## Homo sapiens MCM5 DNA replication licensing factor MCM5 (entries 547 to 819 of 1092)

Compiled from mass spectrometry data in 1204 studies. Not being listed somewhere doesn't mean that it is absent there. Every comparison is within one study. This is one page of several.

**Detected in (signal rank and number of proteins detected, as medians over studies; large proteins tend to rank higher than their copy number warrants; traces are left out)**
- BT12 cells	rank 1000 of 2400 (1 study)
- HMEC-1 cells	rank 1200 of 3300 (1 study)
- induced neurons	rank 1700 of 6700 (4 studies, 770 to 2200)
- neurons	rank 1600 of 5800 (1 study)
- hTERT-BJ-5ta fibroblasts	rank 1000 of 2300 (1 study)
- CuFi-5 cells	rank 1300 of 3700 (1 study)
- iPSC-derived neural stem cells (Homo sapiens with Zika virus)	rank 820 of 1500 (1 study)
- colorectal adenoma	rank 1500 of 5200 (2 studies, 780 to 2300)
- RMG-1 cells	rank 1100 of 2500 (1 study)
- iPSC-derived neural stem cells	rank 830 of 1500 (1 study)
- astrocytes (Homo sapiens with Severe acute respiratory syndrome coronavirus 2)	rank 1600 of 5600 (1 study)
- liver metastasis	rank 1800 of 7000 (1 study)
- gingival epithelial cells	rank 720 of 1100 (1 study)
- H1792 cells	rank 1200 of 2900 (1 study)
- skin fibroblasts	rank 1400 of 4300 (8 studies, middle half 1100 to 1800)
- HFFF2 cells	rank 1800 of 6700 (1 study)
- patient-derived tumoroids	rank 1800 of 6600 (1 study)
- foreskin fibroblasts	rank 1500 of 4900 (2 studies, 1400 to 1700)
- iPSC-derived neural stem cells (Homo sapiens with Dengue virus)	rank 870 of 1500 (1 study)
- Huh7 cells (Homo sapiens with Zika virus)	rank 970 of 1800 (1 study)
- Hs 766T cells	rank 1100 of 2400 (2 studies, 1100 to 1200)
- dermal lymphatic endothelial cells	rank 1600 of 4600 (1 study)
- pleura	rank 1700 of 5500 (1 study)
- intrahepatic cholangiocarcinoma cell lines	rank 1200 of 2700 (1 study)
- gingival fibroblasts (Homo sapiens with Human alphaherpesvirus 1)	rank 1700 of 5200 (1 study)
- iPSC-derived neurons	rank 1900 of 6800 (6 studies, 550 to 3800)
- iPSC-derived astrocytes	rank 2000 of 6900 (3 studies, 1700 to 2600)
- stem cell-derived cardiomyocyte aggregates	rank 1500 of 4000 (1 study)
- cortical organoids	rank 1700 of 4900 (4 studies, 450 to 3200)
- head and neck squamous cell carcinoma tumor	rank 2300 of 9200 (1 study)
- HBLAK cells	rank 1200 of 2400 (1 study)
- skin tumor	rank 2000 of 6500 (1 study)
- HFF-1 cells	rank 1700 of 4700 (4 studies, 670 to 2100)
- mesangial cells	rank 2100 of 6800 (1 study)
- MRC-5 cells	rank 1700 of 4700 (2 studies, 1300 to 2200)
- CFPAC-1 cells	rank 1200 of 2200 (2 studies, 1100 to 1300)
- colorectal tumor	rank 1600 of 4000 (5 studies, 870 to 2100)
- meibomian gland carcinoma cells	rank 1500 of 3800 (1 study)
- metastatic pancreatic ductal adenocarcinoma tumor	rank 2100 of 7000 (1 study)
- placenta	rank 1000 of 1600 (1 study)
- MRC-5 cells (Homo sapiens with Simian adenovirus Y25 with Severe acute respiratory syndrome coronavirus 2)	rank 1900 of 5900 (1 study)
- endothelial colony forming cells	rank 2300 of 8300 (1 study)
- monocyte-derived macrophages	rank 2000 of 6300 (2 studies, 1200 to 2800)
- aortic smooth muscle cells	rank 1900 of 5300 (1 study)
- liver endothelial cells	rank 2400 of 8400 (1 study)
- adipose-derived stem cells	rank 1500 of 3100 (1 study)
- choroid plexus organoids	rank 2100 of 6300 (1 study)
- peripheral blood mononuclear cells	rank 2100 of 6100 (4 studies, 390 to 3100)
- breast tumor	rank 1800 of 4400 (6 studies, 610 to 2700)
- KGN cells	rank 1700 of 4100 (3 studies, 960 to 1900)
- induced hepatocytes	rank 2100 of 5900 (1 study)
- 1411H cells	rank 1300 of 2100 (1 study)
- prostate cancer organoids	rank 2400 of 7100 (1 study)
- ascending colon	rank 1400 of 2300 (1 study)
- patient-derived glioblastoma cells	rank 1800 of 4100 (1 study)
- glioblastoma primary cells	rank 1600 of 3200 (1 study)
- OVSAHO cells	rank 2100 of 5000 (1 study)
- Huh7 cells (Homo sapiens with Poliovirus)	rank 1200 of 1800 (1 study)
- PEO1 cells	rank 2400 of 6300 (1 study)
- skin	rank 2100 of 5000 (4 studies, 400 to 3100)
- placenta barrier model	rank 2500 of 7000 (1 study)
- epidermis of skin equivalent	rank 1900 of 3700 (1 study)
- myotubes	rank 1900 of 3500 (2 studies, 1000 to 2700)
- liver	rank 2200 of 4900 (6 studies, 1700 to 3300)
- skin-derived mast cells	rank 2100 of 4100 (1 study)
- kidney tubular epithelial cells	rank 3100 of 9200 (1 study)
- pancreatic neuroendocrine neoplasm	rank 2700 of 7000 (1 study)
- cardiac endothelial cells	rank 3000 of 8400 (1 study)
- pancreatic tumor epithelium	rank 1900 of 3200 (1 study)
- iPSC-derived endothelial cells	rank 2700 of 6700 (1 study)
- rectal cancer	rank 2100 of 4000 (1 study)
- lung tumor	rank 2300 of 4700 (5 studies, 1500 to 4600)
- iPSC-derived cardioids	rank 2300 of 4600 (1 study)
- midbrain organoids	rank 2700 of 6300 (1 study)
- UPMM2 cells	rank 1800 of 3000 (1 study)
- colon	rank 2300 of 4400 (5 studies, 1300 to 2700)
- CD8+ T cell clones	rank 1800 of 2800 (1 study)
- differentiated neural progenitor cells	rank 2700 of 5900 (1 study)
- breast	rank 2800 of 6600 (2 studies, 960 to 4700)
- brain	rank 2800 of 6300 (1 study)
- blood neutrophils	rank 2500 of 5000 (1 study)
- memory T cells	rank 2600 of 5500 (1 study)
- coronary artery endothelial cells	rank 2400 of 4700 (3 studies, 1600 to 3100)
- intracellular in epithelial cells (Pseudomonas aeruginosa with Homo sapiens)	rank 2300 of 4200 (1 study)
- regulatory T cells	rank 2000 of 3100 (1 study)
- LGG275 astrocytoma cells	rank 2600 of 5300 (1 study)
- intestinal epithelial cell monolayers	rank 2700 of 5500 (1 study)
- pancreatic tumor	rank 3300 of 8200 (2 studies, 2200 to 4400)
- Tig120 fibroblasts	rank 2200 of 3500 (1 study)
- HFF-1 cells (Homo sapiens with Monkeypox virus)	rank 2100 of 3000 (1 study)
- ileum	rank 2300 of 3500 (1 study)
- glioblastoma tumor	rank 2200 of 3100 (1 study)
- blood outgrowth endothelial cells	rank 3600 of 8300 (1 study)
- naive T cells	rank 2900 of 5400 (1 study)
- HFF cells infected with parasites (Toxoplasma gondii with Homo sapiens)	rank 2600 of 4000 (1 study)
- pancreas	rank 3000 of 5400 (2 studies, 2300 to 3600)
- skin organoid epidermis	rank 3400 of 7100 (1 study)
- bile duct	rank 2800 of 4600 (1 study)
- granulosa cells	rank 3200 of 5700 (1 study)
- retinal pigment epithelium	rank 3600 of 7100 (1 study)
- mature monocyte-derived dendritic cells (Homo sapiens with human herpesvirus 1)	rank 2600 of 3800 (1 study)
- microglia	rank 3700 of 7200 (1 study)
- jejunal mucosa	rank 3500 of 6400 (1 study)
- iPSC-derived dopaminergic neurons	rank 4200 of 8800 (1 study)
- CD4+CCR6+ T cells	rank 3200 of 5000 (1 study)
- hepatic stellate cells	rank 3600 of 6400 (1 study)
- urinary bladder	rank 3000 of 4600 (1 study)
- hepatocytes	rank 3500 of 5200 (1 study)
- iPSC-derived retinal pigment epithelium	rank 4200 of 7600 (1 study)
- synovial membrane	rank 4000 of 7000 (1 study)
- exocrine pancreas parenchyma	rank 3800 of 5900 (1 study)
- pancreatic stroma	rank 3700 of 5300 (1 study)
- organotypic epidermis	rank 4200 of 6700 (1 study)
- valve interstitial cells	rank 4700 of 7600 (1 study)

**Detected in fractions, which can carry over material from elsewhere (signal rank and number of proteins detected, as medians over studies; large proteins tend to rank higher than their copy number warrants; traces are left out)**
- HEK293 cells, chromatin	rank 64 of 4500 (1 study)
- fibroblasts, nucleus	rank 140 of 6600 (1 study)
- naive pluripotent stem cells, chromatin	rank 140 of 5600 (1 study)
- KBM-7 cells, chromatin	rank 110 of 3200 (1 study)
- HEK293F cells, nucleus	rank 150 of 5100 (1 study)
- fibroblasts, nucleus (Homo sapiens with Murine respirovirus)	rank 170 of 6600 (1 study)
- K562 cells, NP-40-soluble fraction	rank 160 of 5400 (1 study)
- HL-60 cells, nucleus	rank 92 of 1600 (2 studies, 76 to 110)
- BEAS-2B cells, nucleus	rank 160 of 3600 (1 study)
- HEK293 cells, soluble fraction	rank 180 of 4300 (1 study)
- SU-DHL-5 cells, chromatin	rank 170 of 3400 (1 study)
- RPE1 cells, chromatin	rank 210 of 4600 (1 study)
- HEK293 cells, nucleus	rank 120 of 1200 (1 study)
- Huh7 cells, cytoplasm	rank 270 of 5700 (1 study)
- HCT116 cells, nucleus	rank 230 of 3500 (3 studies, 80 to 240)
- HEK293T cells, gel filtration complex fractions	rank 150 of 1500 (1 study)
- virions (Zaire ebolavirus with Homo sapiens)	rank 230 of 3300 (1 study)
- kidney organoids, cellular fraction	rank 270 of 4100 (1 study)
- primary NK cells, extracellular vesicles	rank 180 of 1700 (1 study)
- Huh7 cells, nucleus	rank 290 of 4200 (1 study)
- HEK293F cells, cytoplasm	rank 340 of 5700 (1 study)
- Jurkat cells, extracellular vesicles	rank 250 of 3100 (2 studies, 180 to 320)
- IMR-90 cells, insoluble fraction	rank 400 of 7300 (1 study)
- fibroblasts, cytosol (Homo sapiens with Murine respirovirus)	rank 370 of 5900 (1 study)
- HAP1 cells, nucleus	rank 250 of 2400 (1 study)
- BEL-1 cells, cell surface	rank 250 of 2300 (1 study)
- HCT116 cells, cytoplasm	rank 280 of 3000 (2 studies, 130 to 440)
- fibroblasts, cytosol	rank 410 of 6100 (1 study)
- U2OS cells, nucleus	rank 270 of 2300 (2 studies, 110 to 430)
- C-33 A cells, cytoplasm	rank 270 of 2300 (1 study)
- kidney organoids, extracellular matrix	rank 350 of 3500 (1 study)
- ARH-77 cells, cell surface	rank 290 of 2500 (1 study)
- rhabdomyosarcoma cells, membranes	rank 390 of 4500 (1 study)
- MCF7 cells, extracellular vesicles	rank 310 of 2600 (1 study)
- MEG-01 cells, secretome	rank 290 of 2300 (1 study)
- MDS-L cells, nucleus	rank 300 of 2400 (1 study)
- HEK293F cells, cytosol	rank 330 of 2900 (1 study)
- KG-1a cells, SMA-resistant membranes	rank 320 of 2700 (1 study)
- AMO-1 cells, cell surface	rank 320 of 2600 (3 studies, 290 to 830)
- KOPN-8 cells, cell surface	rank 300 of 2100 (1 study)
- L363 cells, cell surface	rank 360 of 3000 (1 study)
- 16HBE14o- cells, extracellular vesicles	rank 190 of 830 (1 study)
- H1299 cells, nuclear inclusions	rank 390 of 3300 (1 study)
- SiHa cells, cytoplasm	rank 320 of 2200 (1 study)
- SEM cells, cell surface	rank 340 of 2400 (1 study)
- BV-173 cells, cell surface	rank 360 of 2500 (1 study)
- HEK293 cells, cytosol	rank 420 of 3500 (1 study)
- HEK293T cells, FUS droplets	rank 360 of 2400 (1 study)
- HEK293T cells, extracellular vesicles	rank 340 of 2100 (2 studies, 320 to 350)
- fetal cortex cerebroids, soluble ECM fraction	rank 400 of 2800 (1 study)
- Jurkat cells, nucleus	rank 330 of 1900 (1 study)
- foreskin fibroblasts, nucleus	rank 500 of 4500 (1 study)
- BEAS-2B cells, cytoplasm	rank 470 of 3800 (1 study)
- HL-60 cells, SMA-resistant membranes	rank 280 of 1400 (1 study)
- REH cells, cell surface	rank 360 of 2300 (1 study)
- PC-3 cells, membranes	rank 540 of 4600 (1 study)
- EBV B lymphoblastoid cells, cell surface	rank 420 of 2700 (1 study)
- HEK293T cells, REEP5-positive ER membrane vesicles	rank 480 of 3700 (1 study)
- HEK293 cells, Sarkosyl-soluble fraction	rank 470 of 3300 (1 study)
- T128 cells, cell surface	rank 430 of 2800 (1 study)
- U937 cells, culture medium	rank 390 of 2100 (1 study)
- LAPC-4 cells, extracellular vesicles	rank 640 of 5600 (1 study)
- BLaER1 cells, chromatin	rank 590 of 4800 (1 study)
- pancreatic cancer cell lines, culture medium	rank 550 of 4100 (1 study)
- HEK293 cells, nucleoplasm	rank 520 of 3700 (2 studies, 340 to 700)
- RPMI 8226 cells, cell surface	rank 470 of 2900 (2 studies, 400 to 540)
- DiFi cells, extracellular nanoparticles	rank 340 of 1300 (1 study)
- MIHA cells, extracellular vesicles	rank 400 of 1800 (1 study)
- NCI-H358 tumoroids, extracellular matrix extract	rank 500 of 2500 (1 study)
- glioblastoma cells, culture medium	rank 480 of 2300 (1 study)
- NCI-H358 cells in decellularized lung scaffold, extracellular matrix extract (Homo sapiens with Rattus norvegicus)	rank 560 of 3000 (1 study)
- PNT2 cells, membranes	rank 570 of 3000 (1 study)
- 16HBE14o- cells, microvesicles	rank 640 of 3800 (1 study)
- MM.1S cells, cell surface	rank 560 of 2900 (1 study)
- TOM-1 cells, cell surface	rank 500 of 2300 (1 study)
- MOLM-13 cells, mitochondria	rank 490 of 2100 (1 study)
- MHCC97L cells, extracellular vesicles	rank 410 of 1500 (1 study)
- SUP-B15 cells, cell surface	rank 550 of 2300 (1 study)
- RS4;11 cells, cell surface	rank 600 of 2600 (1 study)
- HEK293T cells, microsomes	rank 950 of 6400 (1 study)
- COLO 205 cells, extracellular vesicles	rank 550 of 2100 (1 study)
- HCT116 cells, extracellular vesicles	rank 520 of 1800 (1 study)
- breast fibroblasts, extracellular vesicles	rank 530 of 1900 (1 study)
- colorectal cancer cell lines, culture medium	rank 780 of 4100 (1 study)
- PC-3 cells, extracellular vesicles	rank 740 of 3600 (1 study)
- myoblasts, membranes	rank 680 of 3000 (1 study)
- HEK293 cells, exported nanoparticle-condensate complexes	rank 630 of 2500 (1 study)
- KE-37 cells, centrosomes	rank 690 of 3000 (1 study)
- HBEC34-KT cells, culture medium	rank 900 of 5000 (1 study)
- THP-1 cells, culture medium	rank 560 of 2000 (1 study)
- lung cancer cell lines, culture medium	rank 840 of 4100 (1 study)
- SW480 cells, extracellular vesicles	rank 590 of 2000 (1 study)
- HIPEC cells, extracellular vesicles (Homo sapiens with Human betaherpesvirus 5)	rank 630 of 2300 (1 study)
- MIA PaCa-2 cells, membranes	rank 650 of 2300 (1 study)
- HIPEC cells, extracellular vesicles	rank 660 of 2200 (1 study)
- cancer-associated fibroblasts, culture medium	rank 930 of 4100 (1 study)
- K562 cells, lysosomal insoluble fraction	rank 870 of 3600 (1 study)
- NCCIT cells, membranes	rank 860 of 3400 (1 study)
- fibroblasts, organelles	rank 1300 of 6700 (1 study)
- iPSC-derived cortical neurons, insoluble fraction	rank 910 of 3200 (1 study)
- NGP cells, plasma membrane	rank 1200 of 5500 (1 study)
- fibroblasts, organelles (Homo sapiens with Murine respirovirus)	rank 1400 of 6700 (1 study)
- IMR-90 cells, soluble fraction	rank 1500 of 7100 (1 study)
- MDA-MB-231 cells, membranes	rank 1200 of 4300 (1 study)
- foreskin fibroblasts, cytoplasm	rank 1600 of 5900 (1 study)
- glioblastoma cells, mitochondria-associated membranes	rank 2100 of 7500 (1 study)

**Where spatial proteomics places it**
- nucleus	U2OS cells, NCI-H1568 cells, NCI-H1975 cells, NCI-H2009 cells, NCI-H727 cells, HEK293 cells, THP-1 cells, iNeurons, HCT116 cells
- nucleosol	HCC827 cells, MCF7 cells, NCI-H322 cells

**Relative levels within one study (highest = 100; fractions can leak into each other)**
- HCC2157 cells 100, HCC1599 cells 74, HCC1937 cells 70, BT-549 cells 68, down to SUM185PE cells 43
- induced pluripotent stem cells 100, neural progenitor cells 23, cortical neurons 5
- liver sinusoidal endothelial cells 100, Kupffer cells 13, hepatic stellate cells 4
- induced pluripotent stem cells 100, embryoid bodies 85, foreskin fibroblasts 36
- induced pluripotent stem cells 100, HT-29 cells 57, RKO cells 43
- embryonic stem cells 100, embryoid bodies 83, foreskin fibroblasts 54
- embryonic stem cells 100, embryoid bodies 73, foreskin fibroblasts 53
- BEL-1 cells cell surface 100, KOPN-8 cells cell surface 88, SEM cells cell surface 82, REH cells cell surface 72, down to RS4;11 cells cell surface 37
- KG-1 cells 100, U-937 cells 79, THP-1 cells 76, NB4 cells 76, down to MM6 cells 40
- SK-MEL-1 cells 100, SH-4 cells 78, RPMI-7951 cells 75, SK-MEL-3 cells 41, down to G-361 cells 20
- KYSE-270 cells 100, COR-L24 cells 76, SU.86.86 cells 74, TT cells 42
- PL45 cells 100, MIA PaCa-2 cells 95, Hs 766T cells 28, AsPC-1 cells 20
- embryonic stem cells 100, 2102Ep cells 71, foreskin fibroblasts 2
- PNT2 cells membranes 100, SK-BR-3 cells membranes 33, Caco-2 cells membranes 11
- induced pluripotent stem cells 100, HUVEC 8, iPSC-derived endothelial cells 2
- fractions of trophectoderm stem cells: whole 100, nanovesicles 71
- Jurkat cells 100, HEK293T cells 65, CAL-33 cells 51, SK-N-AS cells 44
- white adipose tissue 100, stromal vascular fraction 6
- Hep3B cells 100, HLE cells 95, HLF cells 91, PH5CH hepatocytes 77, down to SNU-387 cells 27
- Jurkat cells 100, K562 cells 83, NCI-H2030 cells 68, LPS141 cells 67, down to SK-MEL-2 cells 29
- Panc 10.05 cells 100, AsPC-1 cells 66, MIA PaCa-2 cells 61, PANC-1 cells 57, down to SW1990 cells 43
- Jurkat cells 100, K562 cells 78, MCF7 cells 55, HEK293 cells 51, down to HepG2 cells 5
- Hep3B cells 100, HLE cells 96, HLF cells 91, PH5CH-LTm cells 78, down to SNU-387 cells 27
- GIN8 cells 100, GIN28 cells 74, GIN31 cells 56, astrocytes 22
- GIN28 cells membranes 100, GIN8 cells membranes 66, astrocytes membranes 52, GIN31 cells membranes 44
- PANC-1 cells 100, PANC-1 and stellate cell co-culture 78
- IGROV1 cells 100, A2780 cells 91, CaOV3 cells 90, JHOC-5 cells 67, down to OVSAHO cells 20
- fractions of neural stem cells: cytosol 100, whole 85, nucleus 39
- fractions of HEK293T cells: REEP5-positive ER membrane vesicles 100, whole 64, microsomes 51
- fractions of MDA-MB-231 cells: small extracellular vesicles 100, blebbisomes 29, large extracellular vesicles 26, motile vesicles 17

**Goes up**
- human A1847 ovarian cancer cells; dBET6-resistant vs parental: 1.6× (n=4)
- human A1847 ovarian cancer cells; thalidomide-degrader-resistant vs parental: 1.7× (n=4)
- adrenal gland tissue from children; adrenocortical tumour vs normal adrenal tissue: 2.8× (n=32)
- primary human brain astrocytes cultured from healthy cortical tissue; HIV-1 and SARS-CoV-2 co-infection vs mock: 1.5× (n=3)
- primary B cells isolated from human peripheral blood and cultured; EBV infection (4 days) vs uninfected: 4× (n=3)
- primary B cells isolated from human peripheral blood and cultured; EBV infection (7 days) vs uninfected: 3.9× (n=3)
- primary B cells isolated from human peripheral blood and cultured; EBV infection (14 days) vs uninfected: 2.8× (n=3)
- primary B cells isolated from human peripheral blood and cultured; EBV infection (28 days) vs uninfected: 2.4× (n=3)
- sorted CD14++CD16- classical blood monocytes of adults; ARDS vs healthy control: 3.7× (n=4)
- brain organoids derived from human induced pluripotent stem cells; prototypic OROV BeAn infection vs mock: 1.7× (n=3)
- surgically resected breast tissue from patients with triple-negative breast cancer; triple-negative breast tumor vs matched adjacent non-tumor tissue: 2.3× (n=9)
- human C3A hepatocellular carcinoma cells; 3D culture vs 2D culture: 2.5× (n=3)
- brain microvessels isolated from post-mortem human cortex; development group (neonates and infants) vs children and adults: 10× (n=10)
- primary chronic lymphocytic leukemia B cells from peripheral blood of patients, cultured ex vivo; 96 h after BCR stimulation vs before stimulation: 2× (n=6)
- colon tissue from colorectal cancer patients; colorectal cancer tumor vs adjacent normal tissue: 2.1× (n=45)
- esophageal biopsies from people; active eosinophilic esophagitis vs controls without active disease: 1.6× (n=15)
- microdissected parenchymal regions of pancreas from pancreatic ductal adenocarcinoma patients; neoplastic parenchyma vs histologically healthy acinar parenchyma: 3.2× (n=9)
- laser-microdissected epithelial cells from human fallopian tube lesions and high-grade serous carcinoma; invasive carcinoma vs FOXJ1-negative epithelium: 2.5× (n=6)
- human HEK293 cells; formalin fixation vs fresh-frozen, 120 min heat incubation: 1.6× (n=4)
- human HEK293T cells; MG132 vs DMSO in cysteine-free medium: 2.5× (n=4)
- human HEK293T cells; MLN4924 vs DMSO in cysteine-free medium: 2.3× (n=4)